== ROHU_013824 – Cytochrome c oxidase subunit, Labeo rohita ==

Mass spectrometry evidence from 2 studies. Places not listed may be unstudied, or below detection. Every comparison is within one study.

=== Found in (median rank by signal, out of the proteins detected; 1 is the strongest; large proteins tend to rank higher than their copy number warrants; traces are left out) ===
• kidney	rank 130 of 820 (1 study)
• kidney (Labeo rohita with Edwardsiella tarda)	rank 200 of 660 (1 study)
• intestine	rank 500 of 2000 (1 study)